Title: MGAL_10B058556 long-chain-fatty-acid--CoA ligase, Mytilus galloprovincialis

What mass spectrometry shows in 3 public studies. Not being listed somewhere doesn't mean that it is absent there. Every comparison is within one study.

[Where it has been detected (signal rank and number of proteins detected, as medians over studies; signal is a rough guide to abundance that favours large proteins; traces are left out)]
* hemocytes	#400 of 1100 (1 study)
* gill	#850 of 3600 (1 study)
* oocytes	#1100 of 2700 (1 study)